**Gallus gallus TTC4 TPR_REGION domain-containing protein [A0A3Q2TU15]**

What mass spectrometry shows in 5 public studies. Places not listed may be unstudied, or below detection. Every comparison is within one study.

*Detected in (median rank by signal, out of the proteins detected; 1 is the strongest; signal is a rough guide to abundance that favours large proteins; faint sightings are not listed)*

liver; #2500 of 5300 (1 study)
DT40 cells; #2300 of 4100 (1 study)
brain; #3500 of 6300 (1 study)

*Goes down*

day 6 vs day 1 of chondrogenic culture [chondrogenic micromass cultures from chicken embryonic limb bud chondroprogenitor cells]: 1.7-fold (n=3)

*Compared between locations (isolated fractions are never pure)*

migrasomes (collagen) vs cell body [Gallus gallus embryo cells]: 1.7-fold lower (n=3)
migrasomes (trypsin) vs cell body [Gallus gallus embryo cells]: 1.8-fold lower (n=2)